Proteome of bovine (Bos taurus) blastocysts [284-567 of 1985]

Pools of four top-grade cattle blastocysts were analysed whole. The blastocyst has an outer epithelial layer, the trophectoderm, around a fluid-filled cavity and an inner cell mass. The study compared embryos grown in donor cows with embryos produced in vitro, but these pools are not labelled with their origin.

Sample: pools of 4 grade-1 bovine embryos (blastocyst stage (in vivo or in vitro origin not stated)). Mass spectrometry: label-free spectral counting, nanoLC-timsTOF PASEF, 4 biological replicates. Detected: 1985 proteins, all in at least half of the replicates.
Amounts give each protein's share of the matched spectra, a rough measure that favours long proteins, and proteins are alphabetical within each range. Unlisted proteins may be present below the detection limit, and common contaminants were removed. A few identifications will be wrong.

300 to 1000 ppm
gene,accession,protein_name
A0A3Q1LFQ2,A0A3Q1LFQ2,Uncharacterized protein
A0A3Q1LSZ8,A0A3Q1LSZ8,Uncharacterized protein
A8E4P2,A8E4P2,Phenylalanyl-tRNA synthetase beta subunit
ABCF1,A0A3Q1NB13,ATP binding cassette subfamily F member 1
ABHD11,Q3SZ73,sn-1-specific diacylglycerol lipase ABHD11
ACAD9,A0A3Q1MP25,Acyl-CoA dehydrogenase family member 9
ACLY,Q32PF2,ATP-citrate synthase
ACTC1,Q3ZC07,"Actin, alpha cardiac muscle 1"
AFDN,A0A3Q1LN46,"Afadin, adherens junction formation factor"
AGPAT5,A0A3S5ZPU2,1-acylglycerol-3-phosphate O-acyltransferase 5
AK2,P08166,"Adenylate kinase 2, mitochondrial"
AK3,P08760,"GTP:AMP phosphotransferase AK3, mitochondrial"
AK4,Q0VCP1,"Adenylate kinase 4, mitochondrial"
AKR1A1,Q3ZCJ2,Aldo-keto reductase family 1 member A1
ALDH6A1,Q07536,"Methylmalonate-semialdehyde/malonate-semialdehyde dehydrogenase [acylating], mitochondrial"
ANXA11,P27214,Annexin A11
AP2B1,P63009,AP-2 complex subunit beta
API5,E1BEI0,Apoptosis inhibitor 5
APMAP,Q3T0E5,Adipocyte plasma membrane-associated protein
ARF1/ARF3,P84080,ADP-ribosylation factor 1
ARG2,Q58DL1,"Arginase-2, mitochondrial"
ASTL,F1MP41,Metalloendopeptidase
ATAD3,A7YWC4,ATPase family AAA domain-containing protein 3
ATIC,Q0VCK0,Bifunctional purine biosynthesis protein ATIC
ATP2B1,A0A3Q1ND98,Calcium-transporting ATPase
ATP5F1C,P05631,"ATP synthase F(1) complex subunit gamma, mitochondrial"
ATP5ME,Q00361,"ATP synthase F(0) complex subunit e, mitochondrial"
ATP5PB,P13619,"ATP synthase peripheral stalk subunit b, mitochondrial"
ATP5PO,P13621,"ATP synthase peripheral stalk subunit OSCP, mitochondrial"
ATP6V1A,P31404,V-type proton ATPase catalytic subunit A
ATP6V1C1,P21282,V-type proton ATPase subunit C 1
BAIAP2,Q5EAD0,BAR/IMD domain-containing adapter protein 2
BCAP31,Q5E9F1,B-cell receptor-associated protein
BSG,F6RFP6,Basigin
CAD,F1MVC0,Aspartate carbamoyltransferase
CALD1,A0A3Q1LTX4,Non-muscle caldesmon
CALM,P62157,Calmodulin
CALU,F1N3H1,Calumenin
CAP1,Q3SYV4,Adenylyl cyclase-associated protein 1
CAPG,Q865V6,Macrophage-capping protein
CAPRIN1,Q1LZB6,Caprin-1
CAPZA1,A4FUA8,F-actin-capping protein subunit alpha-1
CCAR2,E1B9H3,Cell cycle and apoptosis regulator 2
CCT5,F1MWD3,Chaperonin containing TCP1 subunit 5
CD81,Q3ZCD0,CD81 antigen
CDC42,Q2KJ93,Cell division control protein 42 homolog
CFDP2,O02751,Craniofacial development protein 2
CFL1,Q5E9F7,Cofilin-1
CHCHD3,Q5E9D3,MICOS complex subunit MIC19
CKMT1,Q9TTK8,"Creatine kinase U-type, mitochondrial"
CLIC1,Q5E9B7,Chloride intracellular channel protein 1
CLIC4,Q9XSA7,Chloride intracellular channel protein 4
COPB1,A0JN39,Coatomer subunit beta
COPG1,P53620,Coatomer subunit gamma-1
COX4I1,P00423,"Cytochrome c oxidase subunit 4 isoform 1, mitochondrial"
CPNE3,A5PJY9,CPNE3 protein
CSNK2A1,P68399,Casein kinase II subunit alpha
CSRP2,Q32LE9,Cysteine and glycine-rich protein 2
CUL3,E1BIN5,Cullin 3
CYB5R3,P07514,NADH-cytochrome b5 reductase 3
DCTN1,A0A3Q1M3Y3,Dynactin subunit 1
DDX39B,Q3T147,Spliceosome RNA helicase DDX39B
DHX15,A5D7D9,RNA helicase
DNAJA1,Q5E954,DnaJ homolog subfamily A member 1
DNAJC13,F1MDR7,DnaJ heat shock protein family (Hsp40) member C13
DPEP1,Q3SZM7,Dipeptidase 1
DRG1,Q3MHP5,Developmentally-regulated GTP-binding protein 1
DYNLL1,P61285,"Dynein light chain 1, cytoplasmic"
ECHS1,Q58DM8,"Enoyl-CoA hydratase, mitochondrial"
EEF1B,Q5E983,Elongation factor 1-beta
EEF1G,Q3SZV3,Elongation factor 1-gamma
EIF2S1,P68102,Eukaryotic translation initiation factor 2 subunit 1
EIF2S2,Q5E9D0,Eukaryotic translation initiation factor 2 subunit 2
EIF2S3,Q2KHU8,Eukaryotic translation initiation factor 2 subunit 3
EIF3B,A7MB16,Eukaryotic translation initiation factor 3 subunit B
EIF3C,Q3SYW6,Eukaryotic translation initiation factor 3 subunit C
EIF3E,Q3T102,Eukaryotic translation initiation factor 3 subunit E
EIF3L,Q3ZCK1,Eukaryotic translation initiation factor 3 subunit L
EIF3M,Q3T148,Eukaryotic translation initiation factor 3 subunit M
EIF4A3,Q2NL22,Eukaryotic initiation factor 4A-III
EIF5B,F1N6Y7,Eukaryotic translation initiation factor 5B
ENO1,Q9XSJ4,Alpha-enolase
ERP29,P81623,Endoplasmic reticulum resident protein 29
ETFB,Q2TBV3,Electron transfer flavoprotein subunit beta
FMNL2,A0A3Q1LSX9,Formin-like protein 2
FUBP1,A0A3Q1LM31,Far upstream element binding protein 1
G3MXK7,G3MXK7,Ferritin
G3MZG7,G3MZG7,60S ribosomal protein L12
G3N0V0,G3N0V0,Uncharacterized protein
GALK1,A6H768,Galactokinase
GCAT,Q0P5L8,"2-amino-3-ketobutyrate coenzyme A ligase, mitochondrial"
GNAI2,A7MBH9,G protein subunit alpha i2
GNB1,P62871,Guanine nucleotide-binding protein G(I)/G(S)/G(T) subunit beta-1
GOT2,P12344,"Aspartate aminotransferase, mitochondrial"
GPRC5C,Q2YDG0,G-protein coupled receptor family C group 5 member C
GRPEL1,Q3SZC1,"GrpE protein homolog 1, mitochondrial"
H1-3/H1-2,A7MAZ5,Histone H1.3
HK1,A0A3Q1M0F0,Hexokinase
HK2,E1BME6,Hexokinase
HNRNPAB,A0A3Q1LZD9,Heterogeneous nuclear ribonucleoprotein A/B
HNRNPD,A0A3Q1M8I4,Heterogeneous nuclear ribonucleoprotein D
HNRNPF,Q5E9J1,Heterogeneous nuclear ribonucleoprotein F
HNRNPUL2,E1BNQ9,Uncharacterized protein
HSD17B1,Q1JQD0,Estradiol 17-beta-dehydrogenase
HSD17B11,Q2KIS5,Hydroxysteroid (17-beta) dehydrogenase 11
HSD17B4,Q0IIL6,Hydroxysteroid (17-beta) dehydrogenase 4
HSPE1,P61603,"10 kDa heat shock protein, mitochondrial"
IARS1,A7MBC5,Isoleucyl-tRNA synthetase
IMPDH2,Q3SWY3,Inosine-5'-monophosphate dehydrogenase 2
INPP1,P21327,Inositol polyphosphate 1-phosphatase
IPO5,A0A3Q1LV36,Importin 5
ITGA5,Q27977,Integrin alpha-5
ITGAV,P80746,Integrin alpha-V
ITGB4,A0A3Q1MRM3,Integrin beta
KARS1,F1MMK8,Lysine--tRNA ligase
LAMP2,A0A3Q1N8P4,Lysosomal associated membrane protein 2
LAP3,P00727,Cytosol aminopeptidase
LARS1,A0A3S5ZPT9,Leucyl-tRNA synthetase
LASP1,Q3B7M5,LIM and SH3 domain protein 1
LDHA,P19858,L-lactate dehydrogenase A chain
LGALS1,P11116,Galectin-1
LMNB2,F1MJI7,Lamin B2
LOC515333,F1MUC1,ATP binding cassette subfamily C member 4
LOC515570,F1MF76,SpaA domain-containing protein
LRPAP1,A0A3Q1MD85,LDL receptor related protein associated protein 1
LRRC59,Q5E9X4,Leucine-rich repeat-containing protein 59
LUC7L3,Q3SX41,Luc7-like protein 3
LUZP1,E1BKT0,Leucine zipper protein 1
MCM4,E1BFZ9,DNA helicase
MCM6,Q2KIZ8,DNA replication licensing factor MCM6
MCM7,Q3ZBH9,DNA replication licensing factor MCM7
MICOS13,E1B9I1,MICOS complex subunit MIC13
MLEC,A6H797,MLEC protein
MSH6,E1B9Q4,DNA mismatch repair protein
MTDH,A0A3Q1MQI0,Metadherin
MYL12B/MYL9,A4IF97,Myosin regulatory light chain 12B
MYO1D,F1MJ56,Unconventional myosin-Id
MYO5B,F1MMQ6,Myosin VB
MYO6,E1BPK6,Unconventional myosin-VI
MYOF,F1N3I4,Myoferlin
NACA,Q5E9A1,Nascent polypeptide-associated complex subunit alpha
NAP1L1,A6H767,Nucleosome assembly protein 1-like 1
NARS,Q2KJG3,"Asparagine--tRNA ligase, cytoplasmic"
NDUFS3,P23709,"NADH dehydrogenase [ubiquinone] iron-sulfur protein 3, mitochondrial"
NIPSNAP2,Q3SWX4,Glioblastoma amplified sequence
NLRP2,A0A3Q1LTM1,Uncharacterized protein
NOP2,F1N3G2,NOP2 nucleolar protein
NOP58,A0A3Q1MYD5,NOP58 ribonucleoprotein
NT5E,Q05927,5'-nucleotidase
OAT,Q3ZCF5,"Ornithine aminotransferase, mitochondrial"
OGDHL,F1MWG1,Oxoglutarate dehydrogenase L
OOEP,A0JNQ6,Oocyte-expressed protein homolog
PA2G4,Q3ZBH5,Proliferation-associated 2G4
PCBP1,Q5E9A3,Poly(rC)-binding protein 1
PDHA1,A7MB35,"Pyruvate dehydrogenase E1 component subunit alpha, somatic form, mitochondrial"
PDLIM1,Q5E9E1,PDZ and LIM domain protein 1
PEBP1,P13696,Phosphatidylethanolamine-binding protein 1
PFN1,P02584,Profilin-1
PGK1,Q3T0P6,Phosphoglycerate kinase 1
PKP2,A0A3Q1M2G3,Plakophilin 2
PLIN3,Q3SX32,Perilipin
PPIB,P80311,Peptidyl-prolyl cis-trans isomerase B
PRDX2,Q9BGI3,Peroxiredoxin-2
PRDX5,Q9BGI1,"Peroxiredoxin-5, mitochondrial"
PRPF8,A7Z025,PRPF8 protein
PRXL2A,Q3ZBK2,Peroxiredoxin-like 2A
PSAP,P26779,Prosaposin
PSMA2,Q3T0Y5,Proteasome subunit alpha type-2
PSMA5,Q5E987,Proteasome subunit alpha type-5
PSMC1,A0A3Q1LUA4,"Proteasome 26S subunit, ATPase 1"
PSMC4,Q3T030,26S proteasome regulatory subunit 6B
PSMC5,P62194,26S proteasome regulatory subunit 8
PSMC6,F1MLV1,26S proteasome regulatory subunit 10B
PSMD1,A7MBA2,26S proteasome non-ATPase regulatory subunit 1
PSMD2,P56701,26S proteasome non-ATPase regulatory subunit 2
PUF60,Q2HJG2,Poly(U)-binding-splicing factor PUF60
Q1RMN8,Q1RMN8,Ig-like domain-containing protein
QARS1,Q3MHH4,Glutamine--tRNA ligase
RAB1B,Q2HJH2,Ras-related protein Rab-1B
RAB2A,A0A3Q1MHX8,"RAB2A, member RAS oncogene family"
RAB5C,Q58DS9,Ras-related protein Rab-5C
RAB6A,A0A3Q1MBS7,Uncharacterized protein
RAB7A,Q3T0F5,Ras-related protein Rab-7a
RACGAP1,E1BJP2,Rac GTPase activating protein 1
RACK1,P63243,Small ribosomal subunit protein RACK1
RAD50,G3X6W2,RAD50 double strand break repair protein
RALB,A5D977,Small monomeric GTPase
RANBP2,P48820,E3 SUMO-protein ligase RanBP2
RAP1B,P61223,Ras-related protein Rap-1b
RBBP4,Q3MHL3,Histone-binding protein RBBP4
RBM39,A0A3Q1LWZ4,RNA binding motif protein 39
RBMX,D3JUI8,"RNA-binding motif protein, X chromosome"
RCC1,A0A3Q1LX10,Regulator of chromosome condensation 1
RDX,Q32LP2,Radixin
RIF1,E1BCK1,Replication timing regulatory factor 1
RMDN3,Q1JQC5,Regulator of microtubule dynamics protein 3
RPL10,Q9XSI3,Large ribosomal subunit protein uL16
RPL11,Q3T087,Large ribosomal subunit protein uL5
RPL13,Q56JZ1,Large ribosomal subunit protein eL13
RPL13A,Q3SZ90,Large ribosomal subunit protein uL13
RPL18,Q5E973,Large ribosomal subunit protein eL18
RPL23,Q3T057,Large ribosomal subunit protein uL14
RPL23A,Q24JY1,Large ribosomal subunit protein uL23
RPL24,Q862I1,Large ribosomal subunit protein eL24
RPL26,P61257,Large ribosomal subunit protein uL24
RPL27A,Q56K03,Large ribosomal subunit protein uL15
RPL28,Q3T0L7,Large ribosomal subunit protein eL28
RPL5,Q58DW5,Large ribosomal subunit protein uL18
RPL7A,Q2TBQ5,Large ribosomal subunit protein eL8
RPL8,Q3T0S6,Large ribosomal subunit protein uL2
RPS13,Q56JX8,Small ribosomal subunit protein uS15
RPS17,A0A140T832,40S ribosomal protein S17
RPS19,Q32PD5,Small ribosomal subunit protein eS19
RPS21,Q32PB8,Small ribosomal subunit protein eS21
RPS24,Q56JU9,Small ribosomal subunit protein eS24
RPS25,Q56JX5,Small ribosomal subunit protein eS25
RPS28,Q56JX6,Small ribosomal subunit protein eS28
RPS4,P79103,Small ribosomal subunit protein eS4
RPS4Y1,A2VE06,40S ribosomal protein S4
RPS5,Q5E988,Small ribosomal subunit protein uS7
RPS6,Q5E995,Small ribosomal subunit protein eS6
RPS7,A6H769,Small ribosomal subunit protein eS7
RPS9,A6QLG5,Small ribosomal subunit protein uS4
RSL1D1,A4FV97,Ribosomal L1 domain-containing protein 1
RTCB,Q5E9T9,RNA-splicing ligase RtcB homolog
RTRAF,Q3T0S7,"RNA transcription, translation and transport factor protein"
RUVBL1,A7MBG8,RuvB-like helicase
RUVBL2,Q2TBU9,RuvB-like 2
S100A14,Q3MHP3,Protein S100-A14
S100A16,Q0VCM0,Protein S100-A16
SAFB,A5PJP2,SAFB protein
SAMM50,Q2HJ55,Sorting and assembly machinery component 50 homolog
SCARB2,A0A3S5ZPN6,Scavenger receptor class B member 2
SDHA,P31039,"Succinate dehydrogenase [ubiquinone] flavoprotein subunit, mitochondrial"
SEC31A,E1BMP2,"SEC31 homolog A, COPII coat complex component"
SEPTIN11,A2VE99,Septin-11
SEPTIN7,Q6Q137,Septin-7
SET,Q2TBR3,SET nuclear oncogene
SF1,A2VDM7,Splicing factor 1
SF3B1,F1MX61,Splicing factor 3b subunit 1
SFPQ,E1BQ37,Splicing factor proline and glutamine rich
SHOC2,A6QLV3,Leucine-rich repeat protein SHOC-2
SLC16A1,Q3MHW6,Monocarboxylate transporter 1
SLC25A13,A0A3Q1LHX4,Solute carrier family 25 member 13
SLC25A15,Q2KHW4,Solute carrier family 25 (Mitochondrial carrier
SLC34A2,Q27960,Sodium-dependent phosphate transport protein 2B
SMC2,F1MY41,Structural maintenance of chromosomes protein
SMC3,O97594,Structural maintenance of chromosomes protein 3
SMC4,E1BMZ9,Structural maintenance of chromosomes protein
SNRNP200,E1BH78,Small nuclear ribonucleoprotein U5 subunit 200
SNRPA1,A6H788,SNRPA1 protein
SOD2,P41976,"Superoxide dismutase [Mn], mitochondrial"
SORBS1,A0A3Q1MHH3,Sorbin and SH3 domain containing 1
SQOR,F1MKF8,Pyr_redox_2 domain-containing protein
SSB,P10881,Lupus La protein homolog
SSBP1,F1N1S0,"Single-stranded DNA-binding protein, mitochondrial"
STRAP,Q5E959,Serine-threonine kinase receptor-associated protein
STUB1,E1B7G3,STIP1 homology and U-box containing protein 1
STX12,A7MAZ2,STX12 protein
SUCLG2,Q3MHX5,"Succinate--CoA ligase [GDP-forming] subunit beta, mitochondrial"
SUGT1,Q2KIK0,Protein SGT1 homolog
SUN2,A6QLV1,Sad1 and UNC84 domain containing 2
SUPT16H,E1BNP8,FACT complex subunit
TARS1,Q3ZBV8,"Threonine--tRNA ligase 1, cytoplasmic"
TFRC,E1BIG6,Transferrin receptor protein 1
TIMM13,A1A4M0,Mitochondrial import inner membrane translocase subunit
TJP1,F1N2D3,Tight junction protein 1
TJP2,A0A3Q1MEH9,Tight junction protein 2
TMED10,Q5E971,Transmembrane emp24 domain-containing protein 10
TMED2,A0A3Q1MFR6,GOLD domain-containing protein
TMX2,Q2TBU2,Thioredoxin-related transmembrane protein 2
TRIP12,E1B7Q7,E3 ubiquitin-protein ligase TRIP12
TUBB2A,E1BJB1,Tubulin beta chain
TUBB5,Q2KJD0,Tubulin beta-5 chain
U2AF2,Q24JZ8,U2 snRNP auxiliary factor large subunit
UBA6,F1ME38,Ubiquitin like modifier activating enzyme 6
UGGT1,E1B9R3,UDP-glucose glycoprotein glucosyltransferase 1
USP48,E1BF92,Ubiquitinyl hydrolase 1
VAT1,F1MUP9,Vesicle amine transport 1
VPS35,Q2HJG5,Vacuolar protein sorting-associated protein 35
XPNPEP2,E1B735,X-prolyl aminopeptidase 2
YWHAG,P68252,14-3-3 protein gamma
YWHAQ,Q3SZI4,14-3-3 protein theta
ZNF326,F1MJM0,DBIRD complex subunit ZNF326